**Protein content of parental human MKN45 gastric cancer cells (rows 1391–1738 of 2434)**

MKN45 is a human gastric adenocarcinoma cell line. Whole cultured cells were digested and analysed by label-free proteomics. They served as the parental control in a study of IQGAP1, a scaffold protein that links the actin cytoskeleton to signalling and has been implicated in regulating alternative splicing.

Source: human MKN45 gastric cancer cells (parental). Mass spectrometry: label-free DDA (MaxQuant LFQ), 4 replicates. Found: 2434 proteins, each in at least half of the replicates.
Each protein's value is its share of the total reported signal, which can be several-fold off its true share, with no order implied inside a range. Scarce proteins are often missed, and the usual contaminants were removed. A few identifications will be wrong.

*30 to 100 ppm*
gene,accession
ABCC2,Q92887
ABCF3,Q9NUQ8
ABR,Q12979
ACADM,P11310
ACOT7,O00154
ACOT9,Q9Y305
ADGRE5,P48960
ADPGK,Q9BRR6
AGFG2,O95081
AHR,P35869
AK4,P27144
ALDH1A1,P00352
ALDH1B1,P30837
ALDH5A1,P51649
ALG2,Q9H553
ANK3,Q12955
ANO6,Q4KMQ2
AP1M1,Q9BXS5
AP3B1,O00203
AP3D1,O14617
APRT,P07741
ARF5,P84085
ARHGAP17,Q68EM7
ARHGAP18,Q8N392
ARHGEF1,Q92888
ARHGEF7,Q14155
ARL8A,Q96BM9
ASS1,P00966
ATG3,Q9NT62
ATIC,P31939
ATP6AP1,Q15904
ATP6V1C1,P21283
ATXN10,Q9UBB4
B3GNT3,Q9Y2A9
B4GALT1,P15291
BAG6,P46379
BAIAP2,Q9UQB8
BAX,Q07812
BNIP1,Q12981
BPNT1,O95861
BTF3L4,Q96K17
CA12,O43570
CALU,O43852
CAPN2,P17655
CARM1,Q86X55
CASK,O14936
CAST,P20810
CCNB1,P14635
CD70,P32970
CDC42SE2,Q9NRR3
CDCP1,Q9H5V8
CDS2,O95674
CHMP2A,O43633
CLASP2,O75122
CLDN1,O95832
CLPB,Q9H078
CLPP,Q16740
CMTM6,Q9NX76
CNBP,P62633
COA1,Q9GZY4
COASY,Q13057
COPE,O14579
CPNE3,O75131
CPT2,P23786
CSDE1,O75534
CSK,P41240
CSNK1A1,P48729
CST3,P01034
CTSA,P10619
CTSS,P25774
CYB5R1,Q9UHQ9
CYP2S1,Q96SQ9
DARS2,Q6PI48
DBN1,Q16643
DCTN1,Q14203
DCTN2,Q13561
DENR,O43583
DHTKD1,Q96HY7
DLG3,Q92796
DNAJC10,Q8IXB1
DNAJC19,Q96DA6
DNAJC5,Q9H3Z4
DPYSL3,Q14195
DST,Q03001
ECE1,P42892
ECI2,O75521
EEF1A2,Q05639
EFTUD2,Q15029
EIF2AK2,P19525
EIF3J,O75822
EIF3K,Q9UBQ5
EIF6,P56537
ELAVL1,Q15717
ENDOD1,O94919
ENO2,P09104
EPB41,P11171
EPHB4/EPHB3,P54760
EPS15L1,Q9UBC2
ERBIN,Q96RT1
EXOC4,Q96A65
EXOC7,Q9UPT5
F11R,Q9Y624
FABP5,Q01469
FAM83H,Q6ZRV2
FCHO2,Q0JRZ9
FDXR,P22570
FOXRED1,Q96CU9
GADD45GIP1,Q8TAE8
GALNT4,Q8N4A0
GEMIN5,Q8TEQ6
GFM2,Q969S9
GGH,Q92820
GIGYF2,Q6Y7W6
GIPC1,O14908
GIT1,Q9Y2X7
GLOD4,Q9HC38
GNS,P15586
GOLGA2,Q08379
GOLPH3,Q9H4A6
GPAA1,O43292
GRHPR,Q9UBQ7
GSDMD,P57764
GSTO1,P78417
GTF2F1,P35269
GUSB,P08236
H2AZ2/H2AZ1,Q71UI9
HCCS,P53701
HERC4,Q5GLZ8
HEXA,P06865
HGS,O14964
HIP1R,O75146
HLA-C,P10321
HNRNPAB,Q99729
HNRNPH3,P31942
HNRNPR,O43390
HS2ST1,Q7LGA3
HSD17B2,P37059
HSPA14,Q0VDF9
ICMT,O60725
IFITM3/IFITM1/IFITM2,Q01628
IGF2BP2,Q9Y6M1
IKBIP,Q70UQ0
IPO9,Q96P70
IQGAP3,Q86VI3
ITCH,Q96J02
ITGB5,P18084
ITM2C,Q9NQX7
JPT2,Q9H910
KDM3B,Q7LBC6
KDSR,Q06136
KHDRBS1,Q07666
KIF11,P52732
KIF2A,O00139
KLC1,Q07866
LACTB2,Q53H82
LAMB3,Q13751
LAP3,P28838
LCK,P06239
LDLR,P01130
LMAN2L,Q9H0V9
LOC400499,M0QZD8
LPP,Q93052
LRPAP1,P30533
LYN,P07948
LYZ,P61626
M6PR,P20645
MACROD1,Q9BQ69
MAGOHB,Q96A72
MAIP1,Q8WWC4
MAP1LC3B/MAP1LC3B2,Q9GZQ8
MARCHF5,Q9NX47
MCM3,P25205
MCM4,P33991
MCM7,P33993
ME2,P23368
METAP2,P50579
MMP14,P50281
MPC2,O95563
MRPL10,Q7Z7H8
MRPL13,Q9BYD1
MRPL22,Q9NWU5
MRPL3,P09001
MRPL37,Q9BZE1
MRPL39,Q9NYK5
MRPL4,Q9BYD3
MRPL40,Q9NQ50
MRPL43,Q8N983
MRPL46,Q9H2W6
MRPL47,Q9HD33
MRPL49,Q13405
MRPS17,Q9Y2R5
MRPS23,Q9Y3D9
MRPS34,P82930
MRPS7,Q9Y2R9
MT-CO1,P00395
MT-ND5,P03915
NAA10,P41227
NAA25,Q14CX7
NAA50,Q9GZZ1
NAPG,Q99747
NCAPG,Q9BPX3
NCAPH,Q15003
NCKAP1,Q9Y2A7
NDUFAB1,O14561
NDUFAF1,Q9Y375
NDUFAF4,Q9P032
NDUFC2/NDUFC2-KCTD14,O95298
NDUFS4,O43181
NDUFV2,P19404
NEDD8,Q15843
NFS1,Q9Y697
NHSL3,Q9P206
NIBAN1,Q9BZQ8
NIT2,Q9NQR4
NOP58,Q9Y2X3
NOSIP,Q9Y314
NPEPPS,P55786
NUCB1,Q02818
NUFIP2,Q7Z417
OLA1,Q9NTK5
PAFAH1B2,P68402
PAK1,Q13153
PARL,Q9H300
PCM1,Q15154
PCNA,P12004
PDLIM7,Q9NR12
PDZD8,Q8NEN9
PDZK1/PDZK1P1,Q5T2W1
PI4K2A,Q9BTU6
PIGK,Q92643
PITRM1,Q5JRX3
PKN2,Q16513
PLOD2,O00469
PLPP2,O43688
PMPCA,Q10713
PPID,Q08752
PPT1,P50897
PRKAG1,P54619
PRPF8,Q6P2Q9
PRPS2,P11908
PRRC1,Q96M27
PSMC4,P43686
PSMC5,P62195
PSMD14,O00487
PSMF1,Q92530
PTCD3,Q96EY7
PTGFRN,Q9P2B2
PTP4A1,Q93096
PTPN11,Q06124
PTPRF,P10586
PTPRJ,Q12913
PUM1,Q14671
RAB12,Q6IQ22
RAB23,Q9ULC3
RAB25,P57735
RAB43,Q86YS6
RALY,Q9UKM9
RANBP1,P43487
RAP2B,P61225
RBMX/RBMXL1,P38159
RDH10,Q8IZV5
RDX,P35241
RECQL,P46063
REEP5,Q00765
RFT1,Q96AA3
RHOC,P08134
RHOT2,Q8IXI1
RNASET2,O00584
RNH1,P13489
ROCK2,O75116
RPRD1B,Q9NQG5
RPS6KA1,Q15418
RRM2,P31350
RSU1,Q15404
RUSF1,Q96GQ5
S100A13,Q99584
SEC23IP,Q9Y6Y8
SEC24A,O95486
SF3B1,O75533
SH3GL1,Q99961
SH3GLB1,Q9Y371
SLC1A4,P43007
SLC25A15,Q9Y619
SLC29A1,Q99808
SLC30A1,Q9Y6M5
SLC33A1,O00400
SLC35E1,Q96K37
SLC4A2,P04920
SLC6A14,Q9UN76
SLC7A1,P30825
SLC9A1,P19634
SLMAP,Q14BN4
SMAP2,Q8WU79
SMC4,Q9NTJ3
SNRNP200,O75643
SNX5,Q9Y5X3
SRP9,P49458
SRRT,Q9BXP5
ST7,Q9NRC1
STX12,Q86Y82
STX3,Q13277
STXBP2,Q15833
SULT1A4/SULT1A3,P0DMN0
TAMM41,Q96BW9
TAOK3,Q9H2K8
TARDBP,Q13148
TCEA1,P23193
TFCP2,Q12800
TIMM17A,Q99595
TIMM21,Q9BVV7
TIMM29,Q9BSF4
TIMMDC1,Q9NPL8
TMBIM1,Q969X1
TMED5,Q9Y3A6
TMEM167A,Q8TBQ9
TMTC3,Q6ZXV5
TNIK,Q9UKE5
TOMM7,Q9P0U1
TOR1AIP1,Q5JTV8
TP53I11,E9PPM1
TPM1,P09493
TRIO,O75962
TRIP6,Q15654
TSG101,Q99816
TTLL12,Q14166
TUBA1A/TUBA3D/TUBA3C/…,Q71U36
TUBGCP2,Q9BSJ2
TXLNG,Q9NUQ3
TXNDC17,Q9BRA2
TXNRD1,Q16881
U2AF1/U2AF1L4,Q01081
UBE2C,O00762
UBE2I,P63279
UBE2K,P61086
UFD1,Q92890
UGP2,Q16851
UGT1A1,P22309
USP10,Q14694
UXS1,Q8NBZ7
VAMP3,Q15836
VAMP7,P51809
VPS4A,Q9UN37
VPS4B,O75351
VPS53,Q5VIR6
YBX3,P16989
YES1,P07947
ZDHHC20,Q5W0Z9
ZYX,Q15942